SCO5679 – Aldehyde dehydrogenase, Streptomyces coelicolor

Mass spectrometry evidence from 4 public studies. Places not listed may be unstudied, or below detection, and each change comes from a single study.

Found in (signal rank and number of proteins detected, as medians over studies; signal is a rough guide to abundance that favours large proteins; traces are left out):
- cultured cells — no. 230 of 1800 (3 studies, 120 to 1200)

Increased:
- Streptomyces coelicolor colonies grown on SFM agar | strain 2H1I vs wild type | 3.5x (n=3)
- Streptomyces coelicolor colonies grown on SFM agar | strain 8H1B vs wild type | 2x (n=3)
- Streptomyces coelicolor colonies grown on SFM agar | strain 9H1A vs wild type | 2.4x (n=3)

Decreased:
- Streptomyces coelicolor A3(2) scbA deletion strains grown on solid 79NG medium | atrA overexpression vs empty vector, both in scbA deletion strain, 27 h | 2x (n=3)